Title: RNA polymerase II interactors in the chromatin fraction of human U2OS cells: HA-RPB3 pull-down versus untagged control

Human U2OS osteosarcoma cells carrying an auxin-degradable tag on the elongation factor SPT6 were made to express an HA-tagged RPB3 (POLR2C), a core subunit of RNA polymerase II. Chromatin was isolated, solubilised with nuclease, and immunoprecipitated with anti-HA beads. The same procedure on cells lacking HA-RPB3 shows which proteins bind the beads nonspecifically. No auxin was added, so SPT6 is intact in both.

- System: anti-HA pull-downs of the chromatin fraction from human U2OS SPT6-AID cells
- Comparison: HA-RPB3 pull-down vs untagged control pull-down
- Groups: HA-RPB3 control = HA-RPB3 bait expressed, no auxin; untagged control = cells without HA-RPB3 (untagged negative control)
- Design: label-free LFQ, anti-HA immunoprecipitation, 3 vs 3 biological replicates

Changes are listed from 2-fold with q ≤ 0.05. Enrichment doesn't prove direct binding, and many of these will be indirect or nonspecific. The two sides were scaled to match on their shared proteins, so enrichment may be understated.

Of 1211 proteins tested, 253 were enriched.

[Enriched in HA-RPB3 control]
- POLR2A, DNA-directed RNA polymerase II subunit RPB1: 1200x, 3/3 agree, q=3e-10
- POLR2B, DNA-directed RNA polymerase II subunit RPB2: 1100x, 3/3 agree, q=4e-11
- POLR2I, DNA-directed RNA polymerase II subunit RPB9: 660x, 3/3 agree, q=3e-08
- RPRD2, Regulation of nuclear pre-mRNA domain-containing protein 2: 400x, 3/3 agree, q=2e-06
- SUPT6H, Transcription elongation factor SPT6: 130x, 3/3 agree, q=1e-08
- POLR2E, DNA-directed RNA polymerases I, II, and III subunit RPABC1: 96x, 3/3 agree, q=1e-08
- GTF2F1, General transcription factor IIF subunit 1: 79x, 3/3 agree, q=2e-07
- PHRF1, PHD and RING finger domain-containing protein 1: 65x, 3/3 agree, q=2e-07
- CPSF1, Cleavage and polyadenylation specificity factor subunit 1: 48x, 3/3 agree, q=5e-05
- SUPT5H, Transcription elongation factor SPT5: 36x, 3/3 agree, q=1e-05
- PHF3, PHD finger protein 3: 30x, 3/3 agree, q=1e-06
- XRN2, 5'-3' exoribonuclease 2: 20x, 3/3 agree, q=2e-07
- XAB2, Pre-mRNA-splicing factor SYF1: 13x, 3/3 agree, q=0.0004
- SCAF11, Protein SCAF11: 11x, 3/3 agree, q=5e-06
- AQR, RNA helicase aquarius: 10x, 3/3 agree, q=0.001
- YTHDC1, YTH domain-containing protein 1: 9.9x, 3/3 agree, q=0.0001
- CCT2, T-complex protein 1 subunit beta: 8.1x, 3/3 agree, q=0.0004
- YLPM1, YLP motif-containing protein 1: 7.9x, 3/3 agree, q=0.0007
- CCT5, T-complex protein 1 subunit epsilon: 6.5x, 3/3 agree, q=0.0002
- SUGP2, SURP and G-patch domain-containing protein 2: 5.7x, 3/3 agree, q=0.005
- BAG2, BAG family molecular chaperone regulator 2: 5.6x, 3/3 agree, q=5e-05
- DHX30, ATP-dependent RNA helicase DHX30: 5.6x, 3/3 agree, q=0.02
- TRA2A, Transformer-2 protein homolog alpha: 5.6x, 3/3 agree, q=0.0003
- SNRPG/SNRPGP15, Small nuclear ribonucleoprotein G: 5.1x, 3/3 agree, q=0.008
- CPSF2, Cleavage and polyadenylation specificity factor subunit 2: 5x, 3/3 agree, q=0.002
- NCBP1, Nuclear cap-binding protein subunit 1: 4.5x, 3/3 agree, q=0.0001
- PPP1R10, Serine/threonine-protein phosphatase 1 regulatory subunit 10: 4.4x, 3/3 agree, q=0.0003
- SRSF10, Serine/arginine-rich splicing factor 10: 4.2x, 3/3 agree, q=3e-05
- EIF3A, Eukaryotic translation initiation factor 3 subunit A: 4.2x, 3/3 agree, q=0.0003
- CSTF3, Cleavage stimulation factor subunit 3: 4.2x, 3/3 agree, q=0.002
- TUBA1B, Tubulin alpha-1B chain: 4x, 3/3 agree, q=0.0004
- AKAP8, A-kinase anchor protein 8: 3.9x, 3/3 agree, q=0.003
- CCT4, T-complex protein 1 subunit delta: 3.9x, 3/3 agree, q=0.0003
- TUBB4B, Tubulin beta-4B chain: 3.9x, 3/3 agree, q=0.0005
- CSTF2, Cleavage stimulation factor subunit 2: 3.9x, 3/3 agree, q=0.0003
- ACTN4, Alpha-actinin-4: 3.9x, 3/3 agree, q=0.004
- TCP1, T-complex protein 1 subunit alpha: 3.8x, 3/3 agree, q=0.0009
- RBMXL1, RNA binding motif protein, X-linked-like-1: 3.8x, 3/3 agree, q=0.001
- PRPF8, Pre-mRNA-processing-splicing factor 8: 3.8x, 3/3 agree, q=0.0002
- AP2A1, AP-2 complex subunit alpha-1: 3.8x, 3/3 agree, q=0.003
- TUBB, Tubulin beta chain: 3.7x, 3/3 agree, q=0.0008
- PELP1, Proline-, glutamic acid- and leucine-rich protein 1: 3.6x, 3/3 agree, q=0.005
- TRA2B, Transformer-2 protein homolog beta: 3.6x, 3/3 agree, q=0.0001
- CSTF1, Cleavage stimulation factor subunit 1: 3.6x, 3/3 agree, q=0.004
- DHX9, ATP-dependent RNA helicase A: 3.5x, 3/3 agree, q=0.0001
- MTA2, Metastasis-associated protein MTA2: 3.5x, 3/3 agree, q=0.002
- SYMPK, Symplekin: 3.5x, 3/3 agree, q=0.002
- SAP18, Histone deacetylase complex subunit SAP18: 3.5x, 3/3 agree, q=0.0008
- ZCCHC8, Zinc finger CCHC domain-containing protein 8: 3.4x, 3/3 agree, q=0.003
- PRPF6, Pre-mRNA-processing factor 6: 3.3x, 3/3 agree, q=0.0003
- ERH, Enhancer of rudimentary homolog: 3.3x, 3/3 agree, q=0.0002
- MED19, Mediator of RNA polymerase II transcription subunit 19: 3.3x, 3/3 agree, q=0.003
- EIF4A3, Eukaryotic initiation factor 4A-III: 3.1x, 3/3 agree, q=0.0002
- CWC22, Pre-mRNA-splicing factor CWC22 homolog: 3.1x, 3/3 agree, q=0.001
- CCAR1, Cell division cycle and apoptosis regulator protein 1: 3.1x, 3/3 agree, q=0.0004
- BCLAF1, Bcl-2-associated transcription factor 1: 3x, 3/3 agree, q=0.0003
- SRSF7, Serine/arginine-rich splicing factor 7: 3x, 3/3 agree, q=0.0004
- MRPS18C, Small ribosomal subunit protein bS18m: 3x, 2/2 agree, q=0.004
- DPY30, Protein dpy-30 homolog: 3x, 2/2 agree, q=0.01
- ZMAT2, Zinc finger matrin-type protein 2: 3x, 3/3 agree, q=0.002
- MAGOHB, Protein mago nashi homolog 2: 3x, 3/3 agree, q=0.02
- CHTOP, Chromatin target of PRMT1 protein: 3x, 3/3 agree, q=0.0002
- CCT3, T-complex protein 1 subunit gamma: 3x, 3/3 agree, q=0.0004
- HNRNPH2, Heterogeneous nuclear ribonucleoprotein H2: 3x, 3/3 agree, q=0.007
- NCL, Nucleolin: 2.9x, 3/3 agree, q=2e-05
- RBM8A, RNA-binding protein 8A: 2.9x, 3/3 agree, q=0.0004
- TARDBP, TAR DNA-binding protein 43: 2.9x, 3/3 agree, q=0.0004
- SNRNP200, U5 small nuclear ribonucleoprotein 200 kDa helicase: 2.9x, 3/3 agree, q=0.0007
- CCT8, T-complex protein 1 subunit theta: 2.9x, 3/3 agree, q=0.005
- RANBP2, E3 SUMO-protein ligase RanBP2: 2.9x, 3/3 agree, q=0.005
- EFTUD2, 116 kDa U5 small nuclear ribonucleoprotein component: 2.8x, 3/3 agree, q=0.0004
- SRSF5, Serine/arginine-rich splicing factor 5: 2.8x, 2/2 agree, q=0.009
- RBM15, RNA-binding protein 15: 2.8x, 3/3 agree, q=0.003
- AHNAK, Neuroblast differentiation-associated protein AHNAK: 2.8x, 3/3 agree, q=0.003
- EIF3C/EIF3CL, Eukaryotic translation initiation factor 3 subunit C: 2.8x, 3/3 agree, q=0.003
- RPLP1, Large ribosomal subunit protein P1: 2.8x, 2/2 agree, q=0.01
- SRSF9, Serine/arginine-rich splicing factor 9: 2.8x, 3/3 agree, q=0.0004
- DHX15, ATP-dependent RNA helicase DHX15: 2.7x, 3/3 agree, q=0.0007
- HNRNPF, Heterogeneous nuclear ribonucleoprotein F: 2.7x, 3/3 agree, q=0.0003
- SCAF8, SR-related and CTD-associated factor 8: 2.7x, 3/3 agree, q=0.001
- SAFB2, Scaffold attachment factor B2: 2.7x, 3/3 agree, q=0.0002
- BUD31, Protein BUD31 homolog: 2.7x, 3/3 agree, q=0.0007
- SF3B3, Splicing factor 3B subunit 3: 2.6x, 3/3 agree, q=0.0003
- PCF11, Pre-mRNA cleavage complex 2 protein Pcf11: 2.6x, 3/3 agree, q=0.03
- THRAP3, Thyroid hormone receptor-associated protein 3: 2.6x, 3/3 agree, q=0.0002
- PPP1CA, Serine/threonine-protein phosphatase PP1-alpha catalytic subunit: 2.6x, 3/3 agree, q=0.002
- ACIN1, Apoptotic chromatin condensation inducer 1: 2.6x, 3/3 agree, q=0.0008
- SRRT, Serrate RNA effector molecule homolog: 2.6x, 3/3 agree, q=0.0003
- RAD50, DNA repair protein RAD50: 2.6x, 3/3 agree, q=0.006
- GTF2E2, Transcription initiation factor IIE subunit beta: 2.6x, 3/3 agree, q=0.01
- SAFB, Scaffold attachment factor B1: 2.6x, 3/3 agree, q=0.0003
- CSNK2A1/CSNK2A3, Casein kinase II subunit alpha: 2.5x, 3/3 agree, q=0.001
- ZFR, Zinc finger RNA-binding protein: 2.5x, 3/3 agree, q=0.001
- PABPN1/BCL2L2, Polyadenylate-binding protein 2: 2.5x, 3/3 agree, q=0.0006
- HDGFL2, Hepatoma-derived growth factor-related protein 2: 2.5x, 3/3 agree, q=0.009
- MRPL50, Large ribosomal subunit protein mL50: 2.5x, 2/2 agree, q=0.01
- ISY1, Pre-mRNA-splicing factor ISY1 homolog: 2.5x, 3/3 agree, q=0.008
- HADHA, Trifunctional enzyme subunit alpha, mitochondrial: 2.5x, 3/3 agree, q=0.0008
- MATR3, Matrin-3: 2.5x, 3/3 agree, q=0.0003
- RTRAF, RNA transcription, translation and transport factor protein: 2.5x, 3/3 agree, q=0.002
- RBM22, Pre-mRNA-splicing factor RBM22: 2.4x, 3/3 agree, q=0.002
- SLU7, Pre-mRNA-splicing factor SLU7: 2.4x, 3/3 agree, q=0.009
- MYO1C, Unconventional myosin-Ic: 2.4x, 3/3 agree, q=0.009
- TAF15, TATA-binding protein-associated factor 2N: 2.4x, 3/3 agree, q=0.0003
- TUFM, Elongation factor Tu, mitochondrial: 2.4x, 3/3 agree, q=0.008
- RBM15B, Putative RNA-binding protein 15B: 2.4x, 2/2 agree, q=0.004
- SNRNP40, U5 small nuclear ribonucleoprotein 40 kDa protein: 2.4x, 3/3 agree, q=0.002
- LRPPRC, Leucine-rich PPR motif-containing protein, mitochondrial: 2.4x, 3/3 agree, q=0.002
- FLNC, Filamin-C: 2.4x, 3/3 agree, q=0.01
- MOGS, Mannosyl-oligosaccharide glucosidase: 2.4x, 2/2 agree, q=0.007
- CRNKL1, Crooked neck-like protein 1: 2.4x, 3/3 agree, q=0.001
- ZC3H18, Zinc finger CCCH domain-containing protein 18: 2.3x, 3/3 agree, q=0.0007
- EIF2AK2, Interferon-induced, double-stranded RNA-activated protein kinase: 2.3x, 2/2 agree, q=0.03
- THBS1, Thrombospondin-1: 2.3x, 3/3 agree, q=0.001
- RFC5, Replication factor C subunit 5: 2.3x, 2/2 agree, q=0.05
- SRSF6, Serine/arginine-rich splicing factor 6: 2.3x, 3/3 agree, q=0.0002
- FUS, RNA-binding protein FUS: 2.3x, 3/3 agree, q=0.003
- SRSF1, Serine/arginine-rich splicing factor 1: 2.3x, 3/3 agree, q=0.0006
- ZC3H11A, Zinc finger CCCH domain-containing protein 11A: 2.3x, 3/3 agree, q=0.001
- PRR3, Proline-rich protein 3: 2.3x, 3/3 agree, q=0.01
- DNAJA1, DnaJ homolog subfamily A member 1: 2.3x, 3/3 agree, q=0.004
- MYBBP1A, Myb-binding protein 1A: 2.3x, 3/3 agree, q=0.002
- NOLC1, Nucleolar and coiled-body phosphoprotein 1: 2.3x, 3/3 agree, q=0.0003
- HNRNPM, Heterogeneous nuclear ribonucleoprotein M: 2.2x, 3/3 agree, q=0.0007
- CHERP, Calcium homeostasis endoplasmic reticulum protein: 2.2x, 3/3 agree, q=0.002
- RBM7, RNA-binding protein 7: 2.2x, 3/3 agree, q=0.002
- VDAC2, Non-selective voltage-gated ion channel VDAC2: 2.2x, 3/3 agree, q=0.02
- SNRPE, Small nuclear ribonucleoprotein E: 2.2x, 3/3 agree, q=0.003
- RPS12, Small ribosomal subunit protein eS12: 2.2x, 3/3 agree, q=0.0004
- PNN, Pinin: 2.2x, 3/3 agree, q=0.0006
- HNRNPUL1, Heterogeneous nuclear ribonucleoprotein U-like protein 1: 2.2x, 3/3 agree, q=0.01
- RBMX, RNA-binding motif protein, X chromosome: 2.2x, 3/3 agree, q=0.0002
- SNRPD1, Small nuclear ribonucleoprotein Sm D1: 2.1x, 3/3 agree, q=0.001
- ZNF326, DBIRD complex subunit ZNF326: 2.1x, 3/3 agree, q=0.004
- ZC3H14, Zinc finger CCCH domain-containing protein 14: 2.1x, 3/3 agree, q=0.0005
- CDC40, Pre-mRNA-processing factor 17: 2.1x, 3/3 agree, q=0.005
- BCAS2, Pre-mRNA-splicing factor SPF27: 2.1x, 3/3 agree, q=0.001
- KPNA3, Importin subunit alpha-4: 2.1x, 3/3 agree, q=0.03
- CCT7, T-complex protein 1 subunit eta: 2.1x, 3/3 agree, q=0.01
- FYTTD1, UAP56-interacting factor: 2.1x, 3/3 agree, q=0.005
- CCDC12, Coiled-coil domain-containing protein 12: 2.1x, 3/3 agree, q=0.002
- IMMT, MICOS complex subunit MIC60: 2.1x, 3/3 agree, q=0.05
- MAGEA4, Melanoma-associated antigen 4: 2x, 3/3 agree, q=0.001
- HSP90AB1, Heat shock protein HSP 90-beta: 2x, 3/3 agree, q=0.005
- EIF3G, Eukaryotic translation initiation factor 3 subunit G: 2x, 3/3 agree, q=0.004
- CAPRIN1, Caprin-1: 2x, 3/3 agree, q=0.02
- SCAF4, SR-related and CTD-associated factor 4: 2x, 3/3 agree, q=0.0004

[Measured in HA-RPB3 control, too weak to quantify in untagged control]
- POLR2C, DNA-directed RNA polymerase II subunit RPB3: 3/3 replicates
- POLR2J, DNA-directed RNA polymerase II subunit RPB11-a: 3/3 replicates
- POLR2D, DNA-directed RNA polymerase II subunit RPB4: 3/3 replicates
- GTF2F2, General transcription factor IIF subunit 2: 3/3 replicates
- POLR2G, DNA-directed RNA polymerase II subunit RPB7: 3/3 replicates
- POLR2K, DNA-directed RNA polymerases I, II, and III subunit RPABC4: 3/3 replicates
- POLR2H, DNA-directed RNA polymerases I, II, and III subunit RPABC3: 3/3 replicates
- RECQL5, ATP-dependent DNA helicase Q5: 3/3 replicates
- POLR2L, DNA-directed RNA polymerases I, II, and III subunit RPABC5: 3/3 replicates
- POLR2F, DNA-directed RNA polymerases I, II, and III subunit RPABC2: 3/3 replicates
- POLR2M, DNA-directed RNA polymerase II subunit GRINL1A: 3/3 replicates
- RPAP2, Putative RNA polymerase II subunit B1 CTD phosphatase RPAP2: 3/3 replicates
- MED14, Mediator of RNA polymerase II transcription subunit 14: 3/3 replicates
- MED1, Mediator of RNA polymerase II transcription subunit 1: 3/3 replicates
- MED17, Mediator of RNA polymerase II transcription subunit 17: 3/3 replicates
- MED6, Mediator of RNA polymerase II transcription subunit 6: 3/3 replicates
- MED4, Mediator of RNA polymerase II transcription subunit 4: 3/3 replicates
- INTS6, Integrator complex subunit 6: 3/3 replicates
- MED26, Mediator of RNA polymerase II transcription subunit 26: 3/3 replicates
- INTS1, Integrator complex subunit 1: 3/3 replicates
- MED27, Mediator of RNA polymerase II transcription subunit 27: 3/3 replicates
- INTS4, Integrator complex subunit 4: 3/3 replicates
- INTS13, Integrator complex subunit 13: 3/3 replicates
- INTS3, Integrator complex subunit 3: 3/3 replicates
- RPRD1A, Regulation of nuclear pre-mRNA domain-containing protein 1A: 3/3 replicates
- MED10, Mediator of RNA polymerase II transcription subunit 10: 3/3 replicates
- MED9, Mediator of RNA polymerase II transcription subunit 9: 3/3 replicates
- INTS7, Integrator complex subunit 7: 3/3 replicates
- INTS9, Integrator complex subunit 9: 3/3 replicates
- MED29, Mediator of RNA polymerase II transcription subunit 29: 3/3 replicates
- MED16, Mediator of RNA polymerase II transcription subunit 16: 3/3 replicates
- MED8, Mediator of RNA polymerase II transcription subunit 8: 3/3 replicates
- MED28, Mediator of RNA polymerase II transcription subunit 28: 3/3 replicates
- MED31, Mediator of RNA polymerase II transcription subunit 31: 3/3 replicates
- TTF2, Transcription termination factor 2: 3/3 replicates
- MED23, Mediator of RNA polymerase II transcription subunit 23: 3/3 replicates
- MED20, Mediator of RNA polymerase II transcription subunit 20: 3/3 replicates
- MED24, Mediator of RNA polymerase II transcription subunit 24: 3/3 replicates
- INTS11, Integrator complex subunit 11: 3/3 replicates
- MED15, Mediator of RNA polymerase II transcription subunit 15: 3/3 replicates
- MED21, Mediator of RNA polymerase II transcription subunit 21: 3/3 replicates
- INTS2, Integrator complex subunit 2: 3/3 replicates
- TCEA1, Transcription elongation factor A protein 1: 3/3 replicates
- GPN1, GPN-loop GTPase 1: 3/3 replicates
- SETD2, Histone-lysine N-methyltransferase SETD2: 3/3 replicates
- INTS12, Integrator complex subunit 12: 3/3 replicates
- MED22, Mediator of RNA polymerase II transcription subunit 22: 3/3 replicates
- INIP, SOSS complex subunit C: 3/3 replicates
- MED18, Mediator of RNA polymerase II transcription subunit 18: 3/3 replicates
- INTS5, Integrator complex subunit 5: 3/3 replicates
- PPP2R1A, Serine/threonine-protein phosphatase 2A 65 kDa regulatory subunit A alpha isoform: 3/3 replicates
- MED30, Mediator of RNA polymerase II transcription subunit 30: 3/3 replicates
- INTS8, Integrator complex subunit 8: 3/3 replicates
- FBF1, Fas-binding factor 1: 3/3 replicates
- MED11, Mediator of RNA polymerase II transcription subunit 11: 3/3 replicates
- MED7, Mediator of RNA polymerase II transcription subunit 7: 3/3 replicates
- SQSTM1, Sequestosome-1: 3/3 replicates
- INTS10, Integrator complex subunit 10: 3/3 replicates
- NABP1, SOSS complex subunit B2: 3/3 replicates
- VDAC1, Non-selective voltage-gated ion channel VDAC1: 3/3 replicates
- CTDP1, RNA polymerase II subunit A C-terminal domain phosphatase: 3/3 replicates
- PAF1, RNA polymerase II-associated factor 1 homolog: 3/3 replicates
- NCBP2, Nuclear cap-binding protein subunit 2: 3/3 replicates
- INTS14, Integrator complex subunit 14: 3/3 replicates
- NELFE, Negative elongation factor E: 3/3 replicates
- SUPT4H1, Transcription elongation factor SPT4: 3/3 replicates
- MED25, Mediator of RNA polymerase II transcription subunit 25: 3/3 replicates
- SYF2, Pre-mRNA-splicing factor SYF2: 3/3 replicates
- SIN3A, Paired amphipathic helix protein Sin3a: 3/3 replicates
- NCOA5, Nuclear receptor coactivator 5: 3/3 replicates
- SLC25A5, ADP/ATP translocase 2: 3/3 replicates
- LIMA1, LIM domain and actin-binding protein 1: 3/3 replicates
- SNRPF, Small nuclear ribonucleoprotein F: 3/3 replicates
- RPAP3, RNA polymerase II-associated protein 3: 3/3 replicates
- ERLIN1, Erlin-1: 3/3 replicates
- THOC2, THO complex subunit 2: 3/3 replicates
- TAF10, Transcription initiation factor TFIID subunit 10: 3/3 replicates
- PML, Protein PML: 3/3 replicates
- KHSRP, Far upstream element-binding protein 2: 3/3 replicates
- GATAD2B, Transcriptional repressor p66-beta: 3/3 replicates
- PRPF38B, Pre-mRNA-splicing factor 38B: 3/3 replicates
- GLUD1/GLUD2, Glutamate dehydrogenase 1, mitochondrial: 3/3 replicates
- VDAC3, Non-selective voltage-gated ion channel VDAC3: 3/3 replicates
- MRPS14, Small ribosomal subunit protein uS14m: 3/3 replicates
- CPSF3, Cleavage and polyadenylation specificity factor subunit 3: 3/3 replicates
- NELFB, Negative elongation factor B: 3/3 replicates
- THOC1, THO complex subunit 1: 3/3 replicates
- THOC3, THO complex subunit 3: 3/3 replicates
- YWHAZ, 14-3-3 protein zeta/delta: 3/3 replicates
- PRMT1, Protein arginine N-methyltransferase 1: 3/3 replicates
- NELFA, Negative elongation factor A: 3/3 replicates
- LEO1, RNA polymerase-associated protein LEO1: 3/3 replicates
- NUP93, Nuclear pore complex protein Nup93: 3/3 replicates
- ZNF830, Zinc finger protein 830: 3/3 replicates
- ZNF469, Zinc finger protein 469: 3/3 replicates
- PPP1R9B, Neurabin-2: 3/3 replicates
- RBM6, RNA-binding protein 6: 3/3 replicates
- ERBIN, Erbin: 3/3 replicates
- GTF2E1, General transcription factor IIE subunit 1: 3/3 replicates
- WDR82, WD repeat-containing protein 82: 3/3 replicates
- KPNB1, Importin subunit beta-1: 3/3 replicates
- ELOB, Elongin-B: 3/3 replicates
- CDKN2AIP, CDKN2A-interacting protein: 3/3 replicates
- LACTB, Serine beta-lactamase-like protein LACTB, mitochondrial: 3/3 replicates
- CMTR1, Cap-specific mRNA (nucleoside-2'-O-)-methyltransferase 1: 3/3 replicates
- PHB1, Prohibitin 1: 3/3 replicates

Nearly every RNA polymerase II subunit is strongly enriched or seen only with the tagged bait, together with elongation factors SPT5, SPT6 and TFIIF. Cleavage and polyadenylation factors (CPSF1, CPSF2, CSTF1), the termination exonuclease XRN2 and CTD-binding proteins such as RPRD2 and SCAF11 also co-purify, consistent with polymerase engaged in elongation and 3' end processing. Chaperonin subunits (CCT2, CCT5) may reflect folding of the overexpressed bait rather than stable partners.